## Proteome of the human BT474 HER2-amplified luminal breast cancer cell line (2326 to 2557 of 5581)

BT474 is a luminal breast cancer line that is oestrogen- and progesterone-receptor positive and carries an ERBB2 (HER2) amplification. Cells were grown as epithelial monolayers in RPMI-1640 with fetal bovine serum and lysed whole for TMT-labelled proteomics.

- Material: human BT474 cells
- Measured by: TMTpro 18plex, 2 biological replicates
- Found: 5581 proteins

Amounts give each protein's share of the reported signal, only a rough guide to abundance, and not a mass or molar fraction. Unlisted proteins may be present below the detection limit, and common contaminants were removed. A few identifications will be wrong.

gene	accession	protein	amount (%)
LYPLA1	O75608	Acyl-protein thioesterase 1	0.012
PCNP	Q8WW12	PEST proteolytic signal-containing nuclear protein	0.012
AAMP	Q13685	Angio-associated migratory cell protein	0.012
ZCCHC8	Q6NZY4	Zinc finger CCHC domain-containing protein 8	0.012
PRRC2B	Q5JSZ5	Protein PRRC2B	0.012
SPCS3	P61009	Signal peptidase complex subunit 3	0.012
DDAH1	O94760	N(G),N(G)-dimethylarginine dimethylaminohydrolase 1	0.012
CARS2	Q9HA77	Probable cysteine--tRNA ligase, mitochondrial	0.012
MRPS34	P82930	Small ribosomal subunit protein mS34	0.012
GK	P32189	Glycerol kinase	0.012
ZFC3H1	O60293	Zinc finger C3H1 domain-containing protein	0.012
TDP1	Q9NUW8	Tyrosyl-DNA phosphodiesterase 1	0.012
FOXRED1	Q96CU9	FAD-dependent oxidoreductase domain-containing protein 1	0.012
VPS33B	Q9H267	Vacuolar protein sorting-associated protein 33B	0.012
MSH3	P20585	DNA mismatch repair protein Msh3	0.012
DCPS	Q96C86	m7GpppX diphosphatase	0.012
MINDY3	Q9H8M7	Ubiquitin carboxyl-terminal hydrolase MINDY-3	0.012
COIL	P38432	Coilin	0.012
RPL35	P42766	Large ribosomal subunit protein uL29	0.012
HDAC1	Q13547	Histone deacetylase 1	0.012
DNAJC7	Q99615	DnaJ homolog subfamily C member 7	0.012
EIF1AX	P47813	Eukaryotic translation initiation factor 1A, X-chromosomal	0.012
NDUFA4	O00483	Cytochrome c oxidase subunit NDUFA4	0.012
CFDP1	Q9UEE9	Craniofacial development protein 1	0.012
EPS15	P42566	Epidermal growth factor receptor substrate 15	0.012
PPP3CA	Q08209	Protein phosphatase 3 catalytic subunit alpha	0.012
GBP2	P32456	Guanylate-binding protein 2	0.012
HMGN2	P05204	Non-histone chromosomal protein HMG-17	0.012
CASP3	P42574	Caspase-3	0.012
SPC25	Q9HBM1	Kinetochore protein Spc25	0.012
RBBP4	Q09028	Histone-binding protein RBBP4	0.012
RTN4	Q9NQC3	Reticulon-4	0.012
NOL10	Q9BSC4	Nucleolar protein 10	0.012
NIF3L1	Q9GZT8	NIF3-like protein 1	0.012
UEVLD	Q8IX04	Ubiquitin-conjugating enzyme E2 variant 3	0.012
RACGAP1	Q9H0H5	Rac GTPase-activating protein 1	0.012
SEPTIN10	Q9P0V9	Septin-10	0.012
PAPSS2	O95340	Bifunctional 3'-phosphoadenosine 5'-phosphosulfate synthase 2	0.012
MED15	Q96RN5	Mediator of RNA polymerase II transcription subunit 15	0.012
ESD	P10768	S-formylglutathione hydrolase	0.012
PEX14	O75381	Peroxisomal membrane protein PEX14	0.012
MAP1S	Q66K74	Microtubule-associated protein 1S	0.012
MUL1	Q969V5	Mitochondrial ubiquitin ligase activator of NFKB 1	0.012
CNOT8	Q9UFF9	CCR4-NOT transcription complex subunit 8	0.012
PGRMC2	O15173	Membrane-associated progesterone receptor component 2	0.012
PRPSAP2	O60256	Phosphoribosyl pyrophosphate synthase-associated protein 2	0.012
SNX5	Q9Y5X3	Sorting nexin-5	0.012
GOPC	Q9HD26	Golgi-associated PDZ and coiled-coil motif-containing protein	0.012
CDC40	O60508	Pre-mRNA-processing factor 17	0.012
LZTS2	Q9BRK4	Leucine zipper putative tumor suppressor 2	0.012
PRMT3	O60678	Protein arginine N-methyltransferase 3	0.012
CDCP1	Q9H5V8	CUB domain-containing protein 1	0.012
APOO	Q9BUR5	MICOS complex subunit MIC26	0.012
DDX49	Q9Y6V7	Probable ATP-dependent RNA helicase DDX49	0.012
NGLY1	Q96IV0	Peptide-N(4)-(N-acetyl-beta-glucosaminyl)asparagine amidase	0.012
POLDIP3	Q9BY77	Polymerase delta-interacting protein 3	0.012
AK3	Q9UIJ7	GTP:AMP phosphotransferase AK3, mitochondrial	0.012
HDHD3	Q9BSH5	Haloacid dehalogenase-like hydrolase domain-containing protein 3	0.012
COLGALT1	Q8NBJ5	Procollagen galactosyltransferase 1	0.012
DDT	P30046	D-dopachrome decarboxylase	0.012
TPD52L2	O43399	Tumor protein D54	0.012
PLS3	P13797	Plastin-3	0.012
SLC25A21	Q9BQT8	Mitochondrial 2-oxodicarboxylate carrier	0.012
ABCB6	Q9NP58	ATP-binding cassette sub-family B member 6	0.012
ATXN2	Q99700	Ataxin-2	0.012
FCHO2	Q0JRZ9	F-BAR domain only protein 2	0.012
DCTPP1	Q9H773	dCTP pyrophosphatase 1	0.012
POF1B	Q8WVV4	Protein POF1B	0.012
RBM23	Q86U06	Probable RNA-binding protein 23	0.012
TOR1B	O14657	Torsin-1B	0.012
ODR4	Q5SWX8	Protein odr-4 homolog	0.012
RPL31	P62899	Large ribosomal subunit protein eL31	0.012
HMBS	P08397	Porphobilinogen deaminase	0.012
LMAN1	P49257	Protein ERGIC-53	0.012
TTC39C	Q8N584	Tetratricopeptide repeat protein 39C	0.012
MSTO1	Q9BUK6	Protein misato homolog 1	0.012
ASAP2	O43150	Arf-GAP with SH3 domain, ANK repeat and PH domain-containing protein 2	0.012
ELMOD2	Q8IZ81	ELMO domain-containing protein 2	0.012
CENPB	P07199	Major centromere autoantigen B	0.011
TRAPPC8	Q9Y2L5	Trafficking protein particle complex subunit 8	0.011
SH3GLB2	Q9NR46	Endophilin-B2	0.011
CHORDC1	Q9UHD1	Cysteine and histidine-rich domain-containing protein 1	0.011
PSMD7	P51665	26S proteasome non-ATPase regulatory subunit 7	0.011
HIBCH	Q6NVY1	3-hydroxyisobutyryl-CoA hydrolase, mitochondrial	0.011
MOB1B	Q7L9L4	MOB kinase activator 1B	0.011
CSTF1	Q05048	Cleavage stimulation factor subunit 1	0.011
PHF5A	Q7RTV0	PHD finger-like domain-containing protein 5A	0.011
MBD2	Q9UBB5	Methyl-CpG-binding domain protein 2	0.011
ARHGEF12	Q9NZN5	Rho guanine nucleotide exchange factor 12	0.011
GATAD2A	Q86YP4	Transcriptional repressor p66-alpha	0.011
RCL1	Q9Y2P8	RNA 3'-terminal phosphate cyclase-like protein	0.011
LAMP1	P11279	Lysosome-associated membrane glycoprotein 1	0.011
PANK3	Q9H999	Pantothenate kinase 3	0.011
CALM3	P0DP25	Calmodulin-3	0.011
PTCD1	O75127	Pentatricopeptide repeat-containing protein 1, mitochondrial	0.011
PEA15	Q15121	Astrocytic phosphoprotein PEA-15	0.011
RGL2	O15211	Ral guanine nucleotide dissociation stimulator-like 2	0.011
OGFR	Q9NZT2	Opioid growth factor receptor	0.011
GTF3C5	Q9Y5Q8	General transcription factor 3C polypeptide 5	0.011
FAM162A	Q96A26	Protein FAM162A	0.011
UBLCP1	Q8WVY7	Ubiquitin-like domain-containing CTD phosphatase 1	0.011
PPIC	P45877	Peptidyl-prolyl cis-trans isomerase C	0.011
AKAP17A	Q02040	A-kinase anchor protein 17A	0.011
TTK	P33981	Dual specificity protein kinase TTK	0.011
PHKA1	P46020	Phosphorylase b kinase regulatory subunit alpha, skeletal muscle isoform	0.011
NXF1	Q9UBU9	Nuclear RNA export factor 1	0.011
KPNA1	P52294	Importin subunit alpha-5	0.011
IKBKB	O14920	Inhibitor of nuclear factor kappa-B kinase subunit beta	0.011
CHMP1B	Q7LBR1	Charged multivesicular body protein 1b	0.011
QPRT	Q15274	Nicotinate-nucleotide pyrophosphorylase [carboxylating]	0.011
KLHL22	Q53GT1	Kelch-like protein 22	0.011
DNTTIP2	Q5QJE6	Deoxynucleotidyltransferase terminal-interacting protein 2	0.011
TRMT1L	Q7Z2T5	tRNA (guanine(27)-N(2))-dimethyltransferase	0.011
SLC27A3	Q5K4L6	Long-chain fatty acid transport protein 3	0.011
SNX27	Q96L92	Sorting nexin-27	0.011
BAG1	Q99933	BAG family molecular chaperone regulator 1	0.011
IST1	P53990	IST1 homolog	0.011
SLC35A4	L0R6Q1	SLC35A4 upstream open reading frame protein	0.011
OXA1L	Q15070	Mitochondrial inner membrane protein OXA1L	0.011
GRB2	P62993	Growth factor receptor-bound protein 2	0.011
CNPY2	Q9Y2B0	Protein canopy homolog 2	0.011
ESPL1	Q14674	Separin	0.011
DDAH2	O95865	Putative hydrolase DDAH2	0.011
OAT	P04181	Ornithine aminotransferase, mitochondrial	0.011
SURF6	O75683	Surfeit locus protein 6	0.011
CDC42BPG	Q6DT37	Serine/threonine-protein kinase MRCK gamma	0.011
DDX19B	Q9UMR2	ATP-dependent RNA helicase DDX19B	0.011
DNAJC8	O75937	DnaJ homolog subfamily C member 8	0.011
TTF2	Q9UNY4	Transcription termination factor 2	0.011
PALLD	Q8WX93	Palladin	0.011
PRKRA	O75569	Interferon-inducible double-stranded RNA-dependent protein kinase activator A	0.011
WLS	Q5T9L3	Protein wntless homolog	0.011
POGZ	Q7Z3K3	Pogo transposable element with ZNF domain	0.011
CMAS	Q8NFW8	N-acylneuraminate cytidylyltransferase	0.011
IFI35	P80217	Interferon-induced 35 kDa protein	0.011
AKAP13	Q12802	A-kinase anchor protein 13	0.011
FUCA1	P04066	Tissue alpha-L-fucosidase	0.011
NQO2	P16083	Ribosyldihydronicotinamide dehydrogenase [quinone]	0.011
ITSN2	Q9NZM3	Intersectin-2	0.011
HSBP1	O75506	Heat shock factor-binding protein 1	0.011
PREB	Q9HCU5	Guanine nucleotide-exchange factor SEC12	0.011
ATR	Q13535	Serine/threonine-protein kinase ATR	0.011
KPNA3	O00505	Importin subunit alpha-4	0.011
PELO	Q9BRX2	Protein pelota homolog	0.011
BRD3	Q15059	Bromodomain-containing protein 3	0.011
KDSR	Q06136	3-ketodihydrosphingosine reductase	0.011
PPP2R5D	Q14738	Serine/threonine-protein phosphatase 2A 56 kDa regulatory subunit delta isoform	0.011
DDX28	Q9NUL7	Probable ATP-dependent RNA helicase DDX28	0.011
SLAIN2	Q9P270	SLAIN motif-containing protein 2	0.011
MRPS35	P82673	Small ribosomal subunit protein mS35	0.011
SULT2B1	O00204	Sulfotransferase 2B1	0.011
ZNFX1	Q9P2E3	NFX1-type zinc finger-containing protein 1	0.011
FERMT2	Q96AC1	Fermitin family homolog 2	0.011
TXLNG	Q9NUQ3	Gamma-taxilin	0.011
PTPN2	P17706	Tyrosine-protein phosphatase non-receptor type 2	0.011
PABPN1	Q86U42	Polyadenylate-binding protein 2	0.011
NCAPH	Q15003	Condensin complex subunit 2	0.011
RPF2	Q9H7B2	Ribosome production factor 2 homolog	0.011
GET4	Q7L5D6	Golgi to ER traffic protein 4 homolog	0.011
CIRBP	Q14011	Cold-inducible RNA-binding protein	0.011
RANBP3	Q9H6Z4	Ran-binding protein 3	0.011
RPS14	P62263	Small ribosomal subunit protein uS11	0.011
FBXO28	Q9NVF7	F-box only protein 28	0.011
CBR4	Q8N4T8	3-oxoacyl-[acyl-carrier-protein] reductase	0.011
ERC1	Q8IUD2	ELKS/Rab6-interacting/CAST family member 1	0.011
RFX1	P22670	MHC class II regulatory factor RFX1	0.011
ATP5PF	P18859	ATP synthase peripheral stalk subunit F6, mitochondrial	0.011
OCIAD2	Q56VL3	OCIA domain-containing protein 2	0.011
FAM98B	Q52LJ0	Protein FAM98B	0.011
NELFB	Q8WX92	Negative elongation factor B	0.011
ZC2HC1A	Q96GY0	Zinc finger C2HC domain-containing protein 1A	0.011
POM121C	A8CG34	Nuclear envelope pore membrane protein POM 121C	0.011
GMFB	P60983	Glia maturation factor beta	0.011
PREPL	Q4J6C6	Prolyl endopeptidase-like	0.011
SQLE	Q14534	Squalene monooxygenase	0.011
ACOT13	Q9NPJ3	Acyl-coenzyme A thioesterase 13	0.011
MRPL46	Q9H2W6	Large ribosomal subunit protein mL46	0.011
THG1L	Q9NWX6	Probable tRNA(His) guanylyltransferase	0.011
METAP2	P50579	Methionine aminopeptidase 2	0.011
SRSF5	Q13243	Serine/arginine-rich splicing factor 5	0.011
FTO	Q9C0B1	Alpha-ketoglutarate-dependent dioxygenase FTO	0.011
RIPK1	Q13546	Receptor-interacting serine/threonine-protein kinase 1	0.011
RRAGC	Q9HB90	Ras-related GTP-binding protein C	0.011
MAU2	Q9Y6X3	MAU2 chromatid cohesion factor homolog	0.011
PDLIM1	O00151	PDZ and LIM domain protein 1	0.011
PEX11B	O96011	Peroxisomal membrane protein 11B	0.011
CLINT1	Q14677	Clathrin interactor 1	0.011
MPC2	O95563	Mitochondrial pyruvate carrier 2	0.011
DIS3L2	Q8IYB7	DIS3-like exonuclease 2	0.011
DLGAP5	Q15398	Disks large-associated protein 5	0.011
ARPC5	O15511	Actin-related protein 2/3 complex subunit 5	0.011
GPKOW	Q92917	G-patch domain and KOW motifs-containing protein	0.011
DCTN3	O75935	Dynactin subunit 3	0.011
RAVER1	Q8IY67	Ribonucleoprotein PTB-binding 1	0.011
ZMYM3	Q14202	Zinc finger MYM-type protein 3	0.011
CTBP2	P56545	C-terminal-binding protein 2	0.011
UBE2K	P61086	Ubiquitin-conjugating enzyme E2 K	0.011
COMMD7	Q86VX2	COMM domain-containing protein 7	0.011
LUC7L	Q9NQ29	Putative RNA-binding protein Luc7-like 1	0.011
MRPL22	Q9NWU5	Large ribosomal subunit protein uL22m	0.011
SETX	Q7Z333	Probable helicase senataxin	0.011
RAB3C	Q96E17	Ras-related protein Rab-3C	0.011
VPS8	Q8N3P4	Vacuolar protein sorting-associated protein 8 homolog	0.011
PLBD2	Q8NHP8	Putative phospholipase B-like 2	0.011
ADPGK	Q9BRR6	ADP-dependent glucokinase	0.011
MLLT6	P55198	Protein AF-17	0.011
DHX35	Q9H5Z1	Probable ATP-dependent RNA helicase DHX35	0.011
C11orf68	Q9H3H3	UPF0696 protein C11orf68	0.011
PCYT1A	P49585	Choline-phosphate cytidylyltransferase A	0.011
BROX	Q5VW32	BRO1 domain-containing protein BROX	0.011
NACA	Q13765	Nascent polypeptide-associated complex subunit alpha	0.011
WDR11	Q9BZH6	WD repeat-containing protein 11	0.011
KPNA6	O60684	Importin subunit alpha-7	0.011
MAP2K2	P36507	Dual specificity mitogen-activated protein kinase kinase 2	0.011
CTSA	P10619	Lysosomal protective protein	0.011
MAOA	P21397	Amine oxidase [flavin-containing] A	0.011
PYCR2	Q96C36	Pyrroline-5-carboxylate reductase 2	0.011
PPM1A	P35813	Protein phosphatase 1A	0.011
ENO2	P09104	Gamma-enolase	0.011
VRK2	Q86Y07	Serine/threonine-protein kinase VRK2	0.011
RBBP7	Q16576	Histone-binding protein RBBP7	0.011
PGM2L1	Q6PCE3	Glucose 1,6-bisphosphate synthase	0.011
RRP8	O43159	Ribosomal RNA-processing protein 8	0.011
WDR82	Q6UXN9	WD repeat-containing protein 82	0.011
SRP19	P09132	Signal recognition particle 19 kDa protein	0.011
TRAPPC13	A5PLN9	Trafficking protein particle complex subunit 13	0.011
YTHDF1	Q9BYJ9	YTH domain-containing family protein 1	0.011
TMEM43	Q9BTV4	Transmembrane protein 43	0.011
USP48	Q86UV5	Ubiquitin carboxyl-terminal hydrolase 48	0.011
STOM	P27105	Stomatin	0.011
AP3S2	P59780	AP-3 complex subunit sigma-2	0.011
RAB25	P57735	Ras-related protein Rab-25	0.011